== PIN3, [PSI+] inducibility protein 3 in Saccharomyces cerevisiae ==

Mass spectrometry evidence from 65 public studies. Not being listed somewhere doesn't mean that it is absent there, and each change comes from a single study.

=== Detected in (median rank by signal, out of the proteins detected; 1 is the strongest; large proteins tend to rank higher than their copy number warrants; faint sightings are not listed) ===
colonies — #860 of 2500 (1 study)
cultured cells — #1200 of 3300 (56 studies, middle half 920 to 1800)
meiotic cells — #1200 of 2600 (1 study)

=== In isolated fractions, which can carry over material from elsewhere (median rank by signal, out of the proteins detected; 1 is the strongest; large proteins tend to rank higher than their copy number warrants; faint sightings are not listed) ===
cultured cells, mitochondria — #850 of 2800 (1 study)

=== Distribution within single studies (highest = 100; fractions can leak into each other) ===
fractions of cultured cells: 30 kDa filter retentate 100, 50 kDa filter retentate 60, 100 kDa filter retentate 29

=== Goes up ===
tunicamycin (4 h) vs untreated, in wild-type Saccharomyces cerevisiae cells grown in SCD medium: 4.7-fold (n=4)
tunicamycin (4 h) vs untreated, in rpn4 deletion cells, in wild-type Saccharomyces cerevisiae cells grown in SCD medium: 3.1-fold (n=4)
42 °C for 30 min vs 25 °C, in soluble fraction of Saccharomyces cerevisiae cultures: 2.3-fold (n=6)
NatB catalytic subunit (naa20) knockout vs wild type, both in synthetic complete medium at 30 °C, in BY4741 yeast cells: 1.6-fold (n=4)
42 °C for 60 min vs 25 °C, wild type, in Saccharomyces cerevisiae cells: 2.8-fold (n=3)
37 °C for 60 min vs 25 °C, wild type, in Saccharomyces cerevisiae cells: 4.6-fold (n=3)
42 °C for 60 min vs 25 °C, Hsf1-depleted Msn2/4-deleted cells, in Saccharomyces cerevisiae cells: 1.7-fold (n=3)
42 °C for 30 min vs 25 °C, control strain, in Saccharomyces cerevisiae anchor-away strain cells: 3.4-fold (n=3)
PMR1 deletion vs wild type, in Saccharomyces cerevisiae cells grown on synthetic minimal glucose medium for 24 h: 1.4-fold (n=3)
2 h glycerol at 37°C vs glucose, wild type, in Saccharomyces cerevisiae BY4741 cells: 1.7-fold (n=4)
desiccated and rehydrated soluble fraction vs total lysate, in clarified lysate of Saccharomyces cerevisiae BY4742 cells from log-phase culture: 2.4-fold (n=3)
8 mM DTT (2 h) vs untreated, in whole-cell homogenate of Saccharomyces cerevisiae (strain SSY122) cells grown in SCD medium: 4-fold (n=3)
2 ug/ml tunicamycin (3 h) vs untreated, in whole-cell homogenate of Saccharomyces cerevisiae (strain SSY122) cells grown in SCD medium: 3.3-fold (n=3)
prior heat shock vs no heat shock, 1 h glucose starvation, in haploid Saccharomyces cerevisiae cells grown in SCD medium: 4.3-fold (n=4)
prior heat shock vs no heat shock, 20 h glucose starvation, in haploid Saccharomyces cerevisiae cells grown in SCD medium: 3.6-fold (n=4)
prior heat shock vs no heat shock, 1 h glucose starvation with antimycin A, in haploid Saccharomyces cerevisiae cells grown in SCD medium: 2.7-fold (n=4)
prior heat shock vs no heat shock, 20 h glucose starvation with antimycin A, in haploid Saccharomyces cerevisiae cells grown in SCD medium: 2.7-fold (n=4)
37 °C vs 23 °C in wild type, in mitochondria isolated from Saccharomyces cerevisiae YPH499 cells: 1.5-fold (n=4)

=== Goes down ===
Zeocin vs untreated, in wild-type cells, in chromatin fraction of alpha-factor G1-arrested Saccharomyces cerevisiae cells: 2.1-fold (n=3)
Hsf1 depletion with Msn2/Msn4 deletion vs wild type, at 37 °C for 60 min, in Saccharomyces cerevisiae cells: 1.9-fold (n=3)
Hsf1 depletion with Msn2/Msn4 deletion vs control strain, at 37 °C for 30 min, in Saccharomyces cerevisiae anchor-away strain cells: 2.5-fold (n=3)
Hsf1 depletion with Msn2/Msn4 deletion vs control strain, at 42 °C for 30 min, in Saccharomyces cerevisiae anchor-away strain cells: 2.1-fold (n=3)
2 h recovery vs YPE growth, wild type, in Saccharomyces cerevisiae cells: 1.8-fold (n=3)

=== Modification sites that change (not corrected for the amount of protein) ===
S52 phosphorylation (Q06449): rapamycin for 1 h vs untreated, in npr1 deletion cells, in Saccharomyces cerevisiae cells grown in synthetic dextrose complete medium: 1.6-fold higher (n=3)
S52 phosphorylation (Q06449): nitrogen starvation vs exponential growth, wild type, in Saccharomyces cerevisiae wild-type cells grown in synthetic dextrose complete medium: 1.9-fold higher (n=6)
S52 phosphorylation (Q06449): starvation vs exponential growth, in Saccharomyces cerevisiae BY4741 cells: 16-fold higher (n=2)